## Proteins in individual mature leaves of a grapevine (Vitis vinifera) infected with Grapevine red blotch virus (rows 1–348 of 2440)

Mature leaves were taken one by one from the lower part of a single grapevine infected with Grapevine red blotch virus in the grapevine virus collection in October. Each leaf was extracted separately and profiled by label-free shotgun proteomics to see how leaves of one infected plant compare with each other.

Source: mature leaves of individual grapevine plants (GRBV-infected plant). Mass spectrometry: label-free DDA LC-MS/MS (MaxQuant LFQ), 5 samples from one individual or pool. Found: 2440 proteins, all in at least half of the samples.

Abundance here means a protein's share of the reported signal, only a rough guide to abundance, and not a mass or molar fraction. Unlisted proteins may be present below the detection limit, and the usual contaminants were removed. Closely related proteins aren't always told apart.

| gene name | protein name | share (ppm) | found in |
| --- | --- | --- | --- |
| rbcL | Ribulose bisphosphate carboxylase large chain | 150000 | 5/5 |
| VIT_17s0000g03690 | Ribulose bisphosphate carboxylase small chain | 39000 | 5/5 |
| atpB | ATP synthase subunit beta, chloroplastic | 27000 | 5/5 |
| VIT_14s0068g00680 | Glyceraldehyde-3-phosphate dehydrogenase | 24000 | 5/5 |
| VIT_06s0004g05180 | Ribulose bisphosphate carboxylase/oxygenase activase, chloroplastic | 24000 | 5/5 |
| psbC | Photosystem II CP43 reaction center protein | 22000 | 5/5 |
| VITISV_027630 | 33 kDa subunit of oxygen evolving system of photosystem II | 21000 | 5/5 |
| VIT_12s0028g00320 | Chlorophyll a-b binding protein, chloroplastic | 21000 | 5/5 |
| psbB | Photosystem II CP47 reaction center protein | 19000 | 5/5 |
| GS1-1 | Glutamine synthetase cytosolic isozyme 1 | 17000 | 5/5 |
| psbP1 | 23 kDa subunit of oxygen evolving system of photosystem II | 16000 | 5/5 |
| atpA | ATP synthase subunit alpha, chloroplastic | 16000 | 5/5 |
| VIT_19s0085g00380 | Phosphoglycerate kinase | 15000 | 5/5 |
| VIT_03s0038g00670 | Fructose-bisphosphate aldolase | 15000 | 5/5 |
| VIT_16s0022g01440 | transketolase | 14000 | 5/5 |
| VITISV_010727 | Chlorophyll a-b binding protein, chloroplastic | 11000 | 5/5 |
| psbD | Photosystem II D2 protein | 11000 | 5/5 |
| VIT_18s0122g00960 | Glyceraldehyde-3-phosphate dehydrogenase | 11000 | 5/5 |
| VIT_10s0003g02890 | Chlorophyll a-b binding protein, chloroplastic | 10000 | 5/5 |
| VIT_12s0057g00630 | Chlorophyll a-b binding protein, chloroplastic | 10000 | 5/5 |
| VIT_18s0001g00760 | Plastocyanin | 9000 | 5/5 |
| psaA | Photosystem I P700 chlorophyll a apoprotein A1 | 8000 | 5/5 |
| VITISV_023565 | Chlorophyll a-b binding protein, chloroplastic | 7900 | 5/5 |
| psaB | Photosystem I P700 chlorophyll a apoprotein A2 | 7700 | 5/5 |
| VIT_17s0000g10430 | Glyceraldehyde-3-phosphate dehydrogenase | 7600 | 5/5 |
| VIT_17s0000g02900 | ATP synthase subunit beta | 6700 | 5/5 |
| VIT_04s0023g03010 | Fructose-bisphosphate aldolase | 6700 | 5/5 |
| Gox | (S)-2-hydroxy-acid oxidase | 6600 | 5/5 |
| VIT_04s0044g00020 | Catalase | 6500 | 5/5 |
| VIT_15s0024g00040 | Chlorophyll a-b binding protein, chloroplastic | 6500 | 5/5 |
| VIT_12s0055g01110 | Chlorophyll a-b binding protein, chloroplastic | 6200 | 5/5 |
| VIT_17s0000g09370 | Elongation factor Tu | 5900 | 5/5 |
| VIT_14s0066g01210 | Carbonic anhydrase | 5800 | 5/5 |
| VIT_04s0023g00410 | Photosystem I reaction center subunit XI, chloroplastic | 5800 | 5/5 |
| psbA | Photosystem II protein D1 | 5400 | 5/5 |
| VIT_13s0019g03350 | Sedoheptulose-1,7-bisphosphatase, chloroplastic | 5300 | 5/5 |
| VIT_10s0116g01740 | F-ATPase gamma subunit | 5200 | 5/5 |
| VIT_00s0211g00120 | Serine hydroxymethyltransferase | 5100 | 5/5 |
| VITISV_032016 | Glycine cleavage system P protein | 5000 | 5/5 |
| VIT_18s0001g02740 | Photosystem II 22 kDa protein, chloroplastic | 4700 | 5/5 |
| VIT_05s0020g02480 | Glutamine synthetase | 4600 | 5/5 |
| VIT_19s0015g01760 | Photosystem I reaction center subunit V, chloroplastic | 4500 | 5/5 |
| VIT_02s0025g04270 | Thaumatin-like protein | 4500 | 5/5 |
| VIT_05s0020g03180 | Photosystem I reaction center subunit II, chloroplastic | 4500 | 5/5 |
| petA | Cytochrome f | 4400 | 5/5 |
| VIT_10s0116g01540 | Aminomethyltransferase | 4400 | 5/5 |
| VIT_14s0060g00820 | Chloroplast stem-loop binding protein of 41 kDa b, chloroplastic | 4200 | 5/5 |
| PR10.2 | Pathogenesis-related protein 10 | 4100 | 5/5 |
| VIT_08s0007g00840 | Ribulose bisphosphate carboxylase/oxygenase activase, chloroplastic | 4100 | 5/5 |
| VIT_06s0004g00240 | RuBisCO large subunit-binding protein subunit beta, chloroplastic | 3900 | 5/5 |
| VIT_06s0061g00270 | RuBisCO large subunit-binding protein subunit alpha, chloroplastic | 3900 | 5/5 |
| VIT_04s0023g03510 | Ferredoxin--NADP reductase | 3900 | 5/5 |
| VIT_02s0109g00080 | Phosphoribulokinase | 3700 | 5/5 |
| VIT_19s0027g00200 | Photosystem II 10 kDa polypeptide, chloroplastic | 3700 | 5/5 |
| VIT_17s0000g03310 | Stromal 70 kDa heat shock-related protein, chloroplastic | 3600 | 5/5 |
| VIT_17s0000g06350 | Chlorophyll a-b binding protein, chloroplastic | 3200 | 5/5 |
| VIT_08s0007g02490 | thioredoxin-dependent peroxiredoxin | 3100 | 5/5 |
| VIT_08s0007g05260 | glutamate synthase (ferredoxin) | 3100 | 5/5 |
| VIT_06s0009g03740 | alanine--glyoxylate transaminase | 3100 | 5/5 |
| VITISV_039382 | Photosystem I reaction center subunit III | 3100 | 5/5 |
| VIT_18s0001g11710 | 33 kDa subunit of oxygen evolving system of photosystem II | 3000 | 5/5 |
| VIT_19s0027g00760 | Tr-type G domain-containing protein | 3000 | 5/5 |
| VIT_13s0019g01430 | Heat shock cognate 70 kDa protein | 3000 | 5/5 |
| VIT_18s0001g06370 | Thylakoid lumenal 29 kDa protein, chloroplastic | 2900 | 5/5 |
| VIT_00s0225g00130 | Aminotransferase class I/classII large domain-containing protein | 2900 | 5/5 |
| VIT_03s0088g01190 | Malate dehydrogenase | 2700 | 5/5 |
| VIT_03s0038g02510 | glycerate dehydrogenase | 2700 | 5/5 |
| atp1 | ATP synthase subunit alpha | 2600 | 5/5 |
| act1 | Uncharacterized protein | 2500 | 5/5 |
| VIT_13s0019g02050 | Ribulose bisphosphate carboxylase/oxygenase activase, chloroplastic | 2400 | 5/5 |
| VIT_07s0005g04920 | Photosystem I reaction center subunit IV B, chloroplastic | 2400 | 5/5 |
| VITISV_012048 | Plastid lipid-associated protein/fibrillin conserved domain-containing protein | 2400 | 5/5 |
| VIT_13s0064g01050 | ADP/ATP translocase | 2300 | 5/5 |
| VIT_06s0004g03240 | Elongation factor 1-alpha | 2300 | 5/5 |
| VIT_01s0127g00740 | NADPH-dependent alkenal/one oxidoreductase, chloroplastic | 2300 | 5/5 |
| VIT_19s0085g00370 | Phosphoglycerate kinase | 2300 | 5/5 |
| VIT_18s0122g01320 | Catalase | 2200 | 5/5 |
| P93622 | Polyphenol oxidase | 2200 | 5/5 |
| VIT_15s0021g01330 | Nucleoside diphosphate kinase | 2000 | 5/5 |
| VIT_08s0007g03960 | phosphopyruvate hydratase | 2000 | 5/5 |
| VIT_05s0020g00380 | Dihydrolipoyl dehydrogenase | 2000 | 5/5 |
| VIT_19s0090g00460 | aconitate hydratase | 1900 | 5/5 |
| VIT_07s0005g02220 | Chlorophyll a-b binding protein, chloroplastic | 1900 | 5/5 |
| VIT_03s0038g01780 | Triosephosphate isomerase, chloroplastic | 1800 | 5/5 |
| VITISV_041523 | Triosephosphate isomerase, cytosolic | 1800 | 5/5 |
| VIT_19s0015g01090 | Uncharacterized protein | 1800 | 5/5 |
| VIT_12s0028g01600 | AAA+ ATPase domain-containing protein | 1700 | 5/5 |
| VIT_06s0004g03550 | L-ascorbate peroxidase | 1700 | 5/5 |
| VIT_00s0323g00080 | Elongation factor G, chloroplastic | 1600 | 5/5 |
| VIT_19s0014g03850 | Cytochrome b6-f complex iron-sulfur subunit | 1600 | 5/5 |
| VIT_14s0128g00050 | TPM domain-containing protein | 1600 | 5/5 |
| VIT_11s0016g03210 | NADP-dependent malic enzyme | 1600 | 5/5 |
| VIT_18s0001g14400 | Peptidyl-prolyl cis-trans isomerase | 1600 | 5/5 |
| VIT_04s0044g00710 | UTP--glucose-1-phosphate uridylyltransferase | 1600 | 5/5 |
| VIT_17s0000g00340 | ATP-dependent Clp protease ATP-binding subunit ClpA-like CD4B, chloroplastic | 1500 | 5/5 |
| VIT_13s0019g04140 | Chlorophyll a-b binding protein, chloroplastic | 1500 | 5/5 |
| VIT_08s0007g00530 | Uncharacterized protein, chloroplastic | 1500 | 5/5 |
| VITISV_038357 | Glycine cleavage system H protein | 1500 | 5/5 |
| VIT_19s0015g01720 | Fructose-bisphosphate aldolase | 1500 | 5/5 |
| VIT_08s0007g01570 | fructose-bisphosphatase | 1500 | 5/5 |
| VIT_09s0002g04320 | Photosystem I reaction center subunit VI | 1500 | 5/5 |
| VIT_06s0004g05230 | NAD(P)-binding domain-containing protein | 1500 | 5/5 |
| VIT_00s0904g00010 | 16 kDa subunit of oxygen evolving system of photosystem II | 1400 | 5/5 |
| VIT_07s0104g00510 | Chloroplast stem-loop binding protein of 41 kDa a, chloroplastic | 1400 | 5/5 |
| VIT_18s0001g00190 | AAA+ ATPase domain-containing protein | 1400 | 5/5 |
| VIT_17s0000g08070 | Aldehyde dehydrogenase ALDH2B4_V2 | 1400 | 5/5 |
| VIT_01s0010g03620 | Chlorophyll a-b binding protein, chloroplastic | 1300 | 5/5 |
| VIT_17s0000g03620 | 20 kDa chaperonin, chloroplastic | 1200 | 5/5 |
| VITISV_033255 | Cysteine synthase | 1200 | 5/5 |
| VIT_03s0038g04670 | NmrA-like domain-containing protein | 1200 | 5/5 |
| petB | Cytochrome b6 | 1200 | 5/5 |
| VIT_08s0007g03830 | Fructose-bisphosphate aldolase | 1200 | 5/5 |
| VIT_03s0063g02610 | RRM domain-containing protein | 1200 | 5/5 |
| VIT_07s0005g03360 | Malate dehydrogenase | 1200 | 5/5 |
| VIT_12s0028g02340 | Ketol-acid reductoisomerase | 1200 | 5/5 |
| VIT_10s0003g01000 | Malate dehydrogenase | 1200 | 5/5 |
| VIT_09s0002g00130 | Plasma membrane ATPase | 1100 | 5/5 |
| VIT_14s0066g00140 | RRM domain-containing protein | 1100 | 5/5 |
| VIT_18s0041g00430 | Patellin-5 | 1100 | 5/5 |
| VITISV_027093 | Uncharacterized protein | 1100 | 5/5 |
| psbE | Cytochrome b559 subunit alpha | 1100 | 5/5 |
| EFTS | Elongation factor Ts, mitochondrial | 1100 | 5/5 |
| VITISV_037833 | Carbonic anhydrase | 1100 | 5/5 |
| VITISV_041015 | PUM-HD domain-containing protein | 1100 | 5/5 |
| VIT_13s0019g05250 | Malate dehydrogenase [NADP], chloroplastic | 1100 | 5/5 |
| VIT_01s0011g02150 | Photosystem II stability/assembly factor | 1000 | 5/5 |
| VIT_01s0010g00680 | Histidine kinase/HSP90-like ATPase domain-containing protein | 1000 | 5/5 |
| VIT_14s0030g01900 | ribose-5-phosphate isomerase | 990 | 5/5 |
| SODCP | Superoxide dismutase [Cu-Zn], chloroplastic | 980 | 5/5 |
| VIT_07s0104g00610 | Glutamine synthetase | 970 | 5/5 |
| VIT_18s0001g02510 | Protein disulfide-isomerase | 950 | 5/5 |
| VITISV_029979 | Cytosol aminopeptidase domain-containing protein | 940 | 5/5 |
| VIT_12s0057g01480 | Glucose-1-phosphate adenylyltransferase | 940 | 5/5 |
| VITISV_030009 | Thioredoxin M-type, chloroplastic | 910 | 5/5 |
| VITISV_039575 | galactinol--sucrose galactosyltransferase | 890 | 5/5 |
| VITISV_002805 | Plastid lipid-associated protein/fibrillin conserved domain-containing protein | 890 | 5/5 |
| VITISV_005886 | (S)-2-hydroxy-acid oxidase | 890 | 5/5 |
| VIT_09s0002g06760 | Phospholipase D | 860 | 5/5 |
| VIT_06s0004g00470 | Mitochondrial dicarboxylate/tricarboxylate transporter DTC | 850 | 5/5 |
| VIT_04s0008g06040 | Aspartate aminotransferase | 850 | 5/5 |
| VIT_05s0020g02310 | pyruvate, phosphate dikinase | 850 | 5/5 |
| VITISV_038784 | Photosystem I reaction center subunit psaK, chloroplastic | 840 | 5/5 |
| VIT_12s0035g00270 | Ferredoxin | 840 | 5/5 |
| VIT_01s0011g05370 | phosphoglucomutase (alpha-D-glucose-1,6-bisphosphate-dependent) | 830 | 5/5 |
| VIT_11s0016g00560 | Peroxiredoxin Q | 820 | 5/5 |
| VIT_19s0014g03660 | Chlorophyll a-b binding protein, chloroplastic | 800 | 5/5 |
| VIT_17s0000g04490 | Rhodanese domain-containing protein | 800 | 5/5 |
| A5JPK7 | Monodehydroascorbate reductase | 790 | 5/5 |
| VIT_03s0180g00070 | Cyclase-like protein 2 | 790 | 5/5 |
| VIT_11s0016g01920 | RNA helicase | 780 | 5/5 |
| VIT_14s0066g01410 | peptidylprolyl isomerase | 770 | 5/5 |
| VIT_14s0066g01320 | Formate dehydrogenase, mitochondrial | 770 | 5/5 |
| VIT_03s0097g00530 | Heat shock 70 kDa protein, mitochondrial | 750 | 5/5 |
| VIT_10s0003g00300 | Sugar phosphate transporter domain-containing protein | 730 | 5/5 |
| VIT_15s0046g03570 | Short-chain dehydrogenase/reductase | 730 | 5/5 |
| VITISV_015673 | Glutamine synthetase | 730 | 5/5 |
| VIT_06s0080g00980 | Secoisolariciresinol dehydrogenase | 720 | 5/5 |
| psaC | Photosystem I iron-sulfur center | 720 | 5/5 |
| 2KGR | Glyoxylate/hydroxypyruvate/pyruvate reductase 2KGR | 710 | 5/5 |
| PIP1 | Putative aquaporin | 710 | 5/5 |
| VIT_08s0007g03970 | Type II peroxiredoxin E | 690 | 5/5 |
| VIT_05s0077g00950 | ATP citrate synthase | 680 | 5/5 |
| VIT_17s0000g00160 | glycine--tRNA ligase | 670 | 5/5 |
| VIT_11s0037g00070 | NADP-dependent glyceraldehyde-3-phosphate dehydrogenase | 670 | 5/5 |
| VIT_08s0007g06480 | Plastid lipid-associated protein/fibrillin conserved domain-containing protein | 660 | 5/5 |
| VIT_02s0012g01250 | Mitochondrial carnitine/acylcarnitine carrier-like protein | 660 | 5/5 |
| VIT_11s0016g02870 | Complex III subunit II | 650 | 5/5 |
| PPO | Polyphenol oxidase | 650 | 5/5 |
| VIT_01s0026g00220 | aldehyde dehydrogenase (NAD(+)) | 650 | 5/5 |
| VIT_15s0046g01090 | Rhodanese-like domain-containing protein 4, chloroplastic | 650 | 5/5 |
| VIT_05s0077g01570 | Bet v I/Major latex protein domain-containing protein | 640 | 5/5 |
| VIT_19s0090g01490 | glycerophosphodiester phosphodiesterase | 640 | 5/5 |
| VIT_14s0060g01280 | H+-pyrophosphatase | 630 | 5/5 |
| VIT_06s0004g04300 | Histone H2B | 620 | 5/5 |
| VIT_03s0063g00680 | Peptidase M16C associated domain-containing protein | 620 | 5/5 |
| VIT_02s0025g03280 | Puromycin-sensitive aminopeptidase | 620 | 5/5 |
| PsaN | Putative photosystem I reaction center subunit N | 610 | 5/5 |
| VIT_17s0000g05680 | Band 7 domain-containing protein | 610 | 5/5 |
| VIT_05s0020g02880 | Glucose-1-phosphate adenylyltransferase | 600 | 5/5 |
| VIT_06s0004g01510 | Lipoxygenase | 600 | 5/5 |
| VIT_08s0040g03200 | Large ribosomal subunit protein uL4 C-terminal domain-containing protein | 590 | 5/5 |
| VIT_12s0059g01060 | Fatty acid hydroperoxide lyase 1 | 580 | 5/5 |
| PIP2-1 | Aquaporin | 580 | 5/5 |
| VIT_02s0025g02140 | Luminal-binding protein 5 | 580 | 5/5 |
| VIT_18s0164g00030 | ATP synthase delta chain, chloroplastic | 570 | 5/5 |
| GER6 | Uncharacterized protein | 570 | 5/5 |
| VITISV_013813 | MPBQ/MBSQ family SAM-binding methyltransferase profile domain-containing protein | 570 | 5/5 |
| VIT_05s0029g00240 | Selenium-binding protein 1 | 570 | 5/5 |
| VIT_09s0002g02560 | 60S ribosomal protein L28-2 | 570 | 5/5 |
| VIT_06s0004g07730 | Protein TIC110, chloroplastic | 560 | 5/5 |
| VIT_13s0064g00160 | Protein RETICULATA-related 4, chloroplastic | 560 | 5/5 |
| VIT_07s0129g00170 | Mitochondrial outer membrane protein porin 2 | 550 | 5/5 |
| g1 | glucan endo-1,3-beta-D-glucosidase | 550 | 5/5 |
| VIT_05s0051g00340 | Chaperonin CPN60-2, mitochondrial | 550 | 5/5 |
| VIT_18s0001g14450 | Ferredoxin--NADP reductase | 540 | 5/5 |
| VIT_09s0018g01780 | ACT domain-containing protein ACR | 540 | 5/5 |
| VIT_08s0040g01480 | Cell division cycle protein 48-like | 530 | 5/5 |
| VITISV_009551 | Mitochondrial phosphate carrier protein 3, mitochondrial | 520 | 5/5 |
| VIT_06s0061g00730 | Aquaporin TIP1-1 | 510 | 5/5 |
| VIT_16s0039g02540 | PDZ domain-containing protein | 510 | 5/5 |
| GASR | Abscisic stress-ripening protein 2 | 510 | 5/5 |
| grip58 | Nucleoside phosphorylase domain-containing protein | 510 | 5/5 |
| VIT_08s0056g01570 | 5-methyltetrahydropteroyltriglutamate--homocysteine S-methyltransferase | 510 | 5/5 |
| VIT_13s0019g02490 | Cucumisin | 500 | 5/5 |
| VIT_14s0108g01650 | mitochondrial processing peptidase | 500 | 5/5 |
| VITISV_042594 | ATP synthase subunit b', chloroplastic | 500 | 5/5 |
| VIT_19s0014g02890 | Thioredoxin domain-containing protein | 490 | 5/5 |
| VIT_04s0008g02460 | Plasma membrane ATPase | 490 | 5/5 |
| VIT_08s0032g00050 | AMP-dependent synthetase/ligase domain-containing protein | 490 | 5/5 |
| VIT_14s0108g00010 | Mitochondrial outer membrane protein porin of 34 kDa | 480 | 5/5 |
| VIT_01s0026g01650 | Mitochondrial outer membrane protein porin of 36 kDa | 480 | 5/5 |
| VIT_10s0003g01640 | NAD(P)-binding domain-containing protein | 480 | 5/5 |
| VIT_10s0116g01210 | Aspartic proteinase A1 | 480 | 5/5 |
| SOD | Superoxide dismutase | 470 | 5/5 |
| VIT_00s0194g00030 | Histidine kinase/HSP90-like ATPase domain-containing protein | 470 | 5/5 |
| VITISV_012143 | Aminopeptidase | 470 | 5/5 |
| VIT_05s0094g00820 | Rhodanese domain-containing protein | 470 | 5/5 |
| VIT_05s0029g00330 | Adenosylhomocysteinase | 460 | 5/5 |
| VIT_04s0079g00530 | Isocitrate dehydrogenase | 460 | 5/5 |
| VIT_18s0001g14500 | Endoplasmin homolog | 460 | 5/5 |
| atpF | ATP synthase subunit b, chloroplastic | 460 | 5/5 |
| VIT_18s0001g09990 | Uncharacterized protein | 460 | 5/5 |
| VIT_19s0014g00160 | Chlorophyll a-b binding protein, chloroplastic | 450 | 5/5 |
| VIT_17s0000g01540 | Translation elongation factor EF1B beta/delta subunit guanine nucleotide exchange domain-containing protein | 440 | 5/5 |
| VIT_02s0025g04710 | PGR5-like protein 1A, chloroplastic | 440 | 5/5 |
| VIT_17s0000g06450 | ribulose-phosphate 3-epimerase | 430 | 5/5 |
| VIT_14s0060g01030 | Thioredoxin domain-containing protein | 430 | 5/5 |
| VIT_06s0004g01160 | Formate--tetrahydrofolate ligase | 430 | 5/5 |
| VIT_03s0038g02320 | L-ascorbate peroxidase | 420 | 5/5 |
| VIT_08s0040g01760 | 31 kDa ribonucleoprotein, chloroplastic | 420 | 5/5 |
| VIT_18s0041g01900 | Elongation factor 1-gamma | 420 | 5/5 |
| VIT_06s0004g06860 | Clathrin heavy chain | 420 | 5/5 |
| VIT_03s0038g02760 | Vacuolar proton pump subunit B | 420 | 5/5 |
| VIT_16s0098g01780 | Starch synthase, chloroplastic/amyloplastic | 420 | 4/5 |
| 40N03_140 | Putative 2-3 biphosphoglycerate independant phosphoglycerate mutase | 410 | 5/5 |
| VIT_10s0116g00940 | Calcium permeable stress-gated cation channel 1 | 410 | 5/5 |
| VIT_02s0025g04310 | Thaumatin-like protein | 410 | 5/5 |
| VIT_17s0000g06270 | malate dehydrogenase | 410 | 5/5 |
| VIT_14s0030g02180 | NAD-dependent epimerase/dehydratase domain-containing protein | 410 | 5/5 |
| GST2 | Glutathione S-transferase | 410 | 5/5 |
| VIT_14s0060g00690 | ADP-ribosylation factor 2 | 400 | 5/5 |
| VIT_18s0072g00770 | Fructose-1,6-bisphosphatase, cytosolic | 400 | 5/5 |
| VIT_04s0008g02830 | L-arabinokinase | 400 | 5/5 |
| VIT_07s0005g03790 | Succinate--CoA ligase | 400 | 5/5 |
| VITISV_044129 | Aldehyde dehydrogenase | 400 | 5/5 |
| VIT_11s0016g03100 | 3-hydroxyisobutyrate dehydrogenase-like 1, mitochondrial | 390 | 5/5 |
| atpE | ATP synthase epsilon chain, chloroplastic | 390 | 5/5 |
| VIT_14s0066g00960 | Glutaredoxin | 390 | 5/5 |
| VIT_18s0001g07280 | Glucose-6-phosphate isomerase | 390 | 5/5 |
| VIT_06s0009g01670 | FHA domain-containing protein | 390 | 5/5 |
| VIT_06s0004g01910 | Uncharacterized protein | 390 | 5/5 |
| VIT_05s0094g00780 | Cysteine synthase | 390 | 5/5 |
| VIT_17s0000g09910 | CBBY-like protein | 380 | 5/5 |
| VIT_08s0056g00810 | GrpE protein homolog | 380 | 5/5 |
| VIT_08s0040g01870 | 60S ribosomal protein L12 | 380 | 5/5 |
| VIT_08s0007g04170 | Pyruvate kinase | 370 | 5/5 |
| Prx | Peroxiredoxin | 370 | 5/5 |
| VIT_13s0064g01080 | Thylakoid lumenal 19 kDa protein, chloroplastic | 360 | 5/5 |
| VIT_14s0066g00220 | Elongation factor Tu | 360 | 5/5 |
| VIT_00s0181g00180 | Chlorophyll a-b binding protein, chloroplastic | 360 | 5/5 |
| VIT_08s0058g00570 | Macrophage migration inhibitory factor-like | 360 | 5/5 |
| VIT_17s0000g00900 | glutamate-1-semialdehyde 2,1-aminomutase | 360 | 5/5 |
| VIT_09s0002g05940 | GTP-binding nuclear protein | 360 | 5/5 |
| VIT_07s0005g04400 | Photosystem II reaction center Psb28 protein | 350 | 5/5 |
| VIT_17s0053g00120 | Succinate--CoA ligase | 350 | 5/5 |
| VIT_18s0072g00970 | PDZ domain-containing protein | 340 | 5/5 |
| VIT_01s0011g02200 | Glutamine synthetase | 340 | 5/5 |
| VIT_02s0025g03270 | Uncharacterized protein | 340 | 5/5 |
| VIT_00s0878g00020 | galactinol--sucrose galactosyltransferase | 340 | 5/5 |
| VIT_03s0180g00130 | D-3-phosphoglycerate dehydrogenase | 340 | 5/5 |
| VIT_05s0077g00450 | Small ribosomal subunit protein bS1c | 340 | 5/5 |
| VIT_17s0000g02750 | Uncharacterized protein | 340 | 5/5 |
| VIT_02s0012g01900 | NAD(P)-binding domain-containing protein | 340 | 5/5 |
| VIT_01s0146g00310 | Pyruvate dehydrogenase E1 component subunit beta | 330 | 5/5 |
| VIT_01s0010g01130 | 6-phosphogluconate dehydrogenase, decarboxylating | 330 | 5/5 |
| VIT_17s0000g05650 | DUF1118 domain-containing protein | 330 | 5/5 |
| PsbP2 | PsbP-like protein 1, chloroplastic | 330 | 5/5 |
| VIT_08s0007g04340 | Peptidylprolyl isomerase | 330 | 5/5 |
| VITISV_038267 | protein disulfide-isomerase | 320 | 5/5 |
| VIT_01s0127g00060 | alpha-glucan, water dikinase | 320 | 5/5 |
| VIT_07s0005g02410 | Peptidyl-prolyl cis-trans isomerase | 320 | 5/5 |
| VIT_13s0019g00510 | 2-oxoglutarate dehydrogenase, mitochondrial | 320 | 5/5 |
| ssuB | Uncharacterized protein | 320 | 5/5 |
| VITISV_008818 | protein-disulfide reductase | 310 | 5/5 |
| VIT_12s0034g01860 | Uncharacterized protein | 310 | 5/5 |
| VIT_00s0769g00010 | Peptidylprolyl isomerase | 310 | 5/5 |
| VIT_06s0004g03890 | Histone H4 | 310 | 5/5 |
| VIT_18s0072g00160 | Peroxidase | 310 | 5/5 |
| CCD1 | 9,10[9,10]carotenoid cleavage dioxygenase | 300 | 5/5 |
| VIT_04s0079g00600 | Glutamate decarboxylase | 300 | 5/5 |
| VIT_16s0098g01540 | Thylakoid lumenal 17.4 kDa protein, chloroplastic | 300 | 5/5 |
| VIT_02s0012g02050 | Plastid lipid-associated protein/fibrillin conserved domain-containing protein | 300 | 5/5 |
| VIT_09s0018g01610 | Nuclear protein | 300 | 5/5 |
| VIT_13s0064g01430 | Small ribosomal subunit protein cS22 | 300 | 5/5 |
| GOR | Glutathione reductase (NADPH) | 300 | 5/5 |
| VITISV_003812 | 60S acidic ribosomal protein P0 | 300 | 5/5 |
| VIT_06s0004g01310 | Enoyl-[acyl-carrier-protein] reductase [NADH], chloroplastic | 290 | 5/5 |
| THI1-1 | Thiamine thiazole synthase 1, chloroplastic | 290 | 5/5 |
| cpn21 | Chloroplast chaperonin 21 | 290 | 5/5 |
| VIT_03s0063g02020 | NAD(P)-binding domain-containing protein | 290 | 5/5 |
| VIT_02s0012g01120 | Glycine cleavage system H protein | 290 | 5/5 |
| VIT_01s0011g05860 | aspartate-semialdehyde dehydrogenase | 290 | 5/5 |
| VIT_10s0003g01520 | 60S ribosomal protein L11 | 280 | 5/5 |
| VIT_10s0003g03180 | Phospho-N-acetylmuramoyl-pentapeptide-transferase-like | 280 | 5/5 |
| VIT_08s0007g08760 | Thioredoxin reductase | 280 | 5/5 |
| VIT_01s0026g01640 | Band 7 domain-containing protein | 280 | 5/5 |
| VIT_09s0054g00890 | V-type proton ATPase catalytic subunit A | 280 | 5/5 |
| psbH | Photosystem II reaction center protein H | 280 | 5/5 |
| VIT_05s0020g02850 | Type II peroxiredoxin F | 270 | 5/5 |
| VIT_06s0004g07060 | E1 ubiquitin-activating enzyme | 270 | 5/5 |
| VIT_14s0066g01780 | Uncharacterized protein | 270 | 5/5 |
| VIT_03s0038g03270 | non-specific serine/threonine protein kinase | 270 | 5/5 |
| VIT_19s0090g01570 | 40S ribosomal protein S8 | 270 | 5/5 |
| VITISV_030793 | PsbP C-terminal domain-containing protein | 270 | 5/5 |
| PIP2 | Aquaporin PIP22 | 270 | 5/5 |
| K9K3M9 | Phosphotransferase | 260 | 5/5 |
| msrA | Uncharacterized protein | 260 | 5/5 |
| VIT_13s0067g00710 | Nascent polypeptide-associated complex subunit alpha-like protein | 260 | 5/5 |
| VIT_11s0118g00810 | Peptidyl-prolyl cis-trans isomerase | 260 | 5/5 |
| VIT_08s0007g07220 | Small ribosomal subunit protein uS7 domain-containing protein | 260 | 5/5 |
| VIT_13s0019g02090 | Thylakoid lumenal 15 kDa protein 1, chloroplastic | 260 | 5/5 |
| VIT_18s0001g06720 | Rieske domain-containing protein | 260 | 5/5 |
| VIT_12s0028g02180 | phosphoenolpyruvate carboxylase | 260 | 5/5 |
| VIT_10s0116g01480 | dihydrolipoyllysine-residue succinyltransferase | 260 | 5/5 |
| VIT_10s0071g01160 | Ferredoxin-thioredoxin reductase, variable chain | 260 | 5/5 |
| VDE1 | Uncharacterized protein | 260 | 5/5 |
| VIT_07s0141g00710 | 40S ribosomal protein S15 | 260 | 5/5 |
| VIT_18s0001g02470 | L-ascorbate peroxidase | 250 | 5/5 |
| VIT_00s0211g00060 | oligopeptidase A | 250 | 5/5 |
| VIT_03s0088g01290 | inorganic diphosphatase | 250 | 5/5 |
| VITISV_042205 | Water stress and hypersensitive response domain-containing protein | 250 | 5/5 |
| GV-ADH1 | Alcohol dehydrogenase | 250 | 5/5 |
| VIT_14s0108g01160 | Pro-resilin | 250 | 5/5 |
| VIT_07s0005g01530 | ATP-dependent Clp protease proteolytic subunit | 250 | 5/5 |
| VITISV_018440 | NB-ARC domain-containing protein | 250 | 4/5 |
| VIT_01s0150g00190 | Uncharacterized protein | 240 | 5/5 |
| VIT_04s0023g01650 | Succinate dehydrogenase [ubiquinone] flavoprotein subunit, mitochondrial | 240 | 5/5 |
| VIT_11s0016g01340 | Stress-response A/B barrel domain-containing protein | 240 | 5/5 |
| VIT_09s0002g01460 | 30S ribosomal protein S3, chloroplastic | 240 | 5/5 |
| VIT_04s0008g03600 | Tocopherol cyclase, chloroplastic | 240 | 5/5 |
| VIT_13s0156g00180 | Citrate synthase | 240 | 5/5 |
| GSVIVT00031140001 | Small ribosomal subunit protein eS1y | 240 | 5/5 |
| VIT_18s0001g00820 | Thioredoxin domain-containing protein | 240 | 5/5 |
| VIT_13s0074g00770 | HMA domain-containing protein | 240 | 5/5 |
| VIT_17s0000g07300 | ATP synthase subunit gamma | 230 | 5/5 |
| VIT_12s0028g03380 | ADP/ATP translocase | 230 | 5/5 |
| VIT_01s0011g01960 | Proteasome subunit alpha type | 230 | 5/5 |
| VIT_05s0029g00310 | Serine hydroxymethyltransferase | 230 | 5/5 |

The list is led by RuBisCO, photosystem I and II proteins, chlorophyll a-b binding proteins and Calvin cycle enzymes. Defence-related proteins such as thaumatin-like protein and pathogenesis-related protein 10 appear among the abundant proteins, and catalase ranks highly.